## CYFIP1 (Cytoplasmic FMR1-interacting protein), Sus scrofa

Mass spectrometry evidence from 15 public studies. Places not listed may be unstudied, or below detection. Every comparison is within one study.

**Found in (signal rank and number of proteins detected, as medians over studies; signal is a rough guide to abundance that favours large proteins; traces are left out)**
  caudate nucleus — rank 460 of 5100 (1 study)
  cerebral cortex — rank 490 of 4600 (1 study)
  artery — rank 510 of 2100 (1 study)
  lung lower lobe — rank 630 of 3200 (1 study)
  lung upper lobe — rank 650 of 2900 (1 study)
  lung — rank 930 of 4200 (2 studies, 930 to 940)
  pancreatic ductal organoids — rank 1400 of 8300 (1 study)
  anterior pituitary cells — rank 1300 of 6400 (1 study)
  small intestine submucosa — rank 670 of 1300 (1 study)
  pancreas — rank 1700 of 6500 (2 studies, 1500 to 1900)
  airway leukocytes — rank 1100 of 2400 (1 study)
  vocal fold — rank 990 of 1600 (1 study)
  granulosa cells — rank 1700 of 3100 (1 study)
  skeletal muscle — rank 2100 of 3000 (1 study)
  longissimus dorsi muscle — rank 2900 of 5100 (1 study)

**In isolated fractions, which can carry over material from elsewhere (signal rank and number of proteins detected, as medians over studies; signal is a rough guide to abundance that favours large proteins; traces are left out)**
  gastric parietal cells, tubulovesicles — rank 280 of 2400 (1 study)
  seminal plasma, extracellular vesicles — rank 270 of 1800 (1 study)
  gastric parietal cells, stimulation-associated vesicles — rank 410 of 2400 (1 study)
  artery, decellularized extracellular matrix — rank 620 of 2400 (1 study)

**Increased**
  Duchenne muscular dystrophy model (DMD exon 52 deletion) vs wild type — skeletal muscle (tibialis cranialis) of 3.5-month-old pigs — 1.7× (n=3)